== Sus scrofa NP_001231379 (nucleoside diphosphate kinase 3 isoform 2 precursor) ==

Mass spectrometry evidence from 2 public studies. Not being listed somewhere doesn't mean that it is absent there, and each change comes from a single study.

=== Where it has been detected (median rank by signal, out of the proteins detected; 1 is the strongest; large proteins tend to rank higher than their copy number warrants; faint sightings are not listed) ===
• liver: rank 470 of 1500 (1 study)
• adenohypophysis: rank 900 of 2600 (1 study)

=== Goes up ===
• adenohypophysis of 6-month-old pigs | GHR knockout vs wild type | 1.7-fold (n=4)